SRPRB (Signal recognition particle receptor subunit beta), Equus caballus

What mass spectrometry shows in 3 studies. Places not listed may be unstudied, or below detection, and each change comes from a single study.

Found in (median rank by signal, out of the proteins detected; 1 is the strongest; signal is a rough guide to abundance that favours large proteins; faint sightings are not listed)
  myofibroblasts	no. 980 of 3200 (1 study)
  common digital extensor tendon	no. 1100 of 3800 (1 study)
  superficial digital flexor tendon	no. 1300 of 4600 (1 study)
  deep digital flexor tendon	no. 1200 of 3900 (1 study)
  articular cartilage	no. 1700 of 3000 (1 study)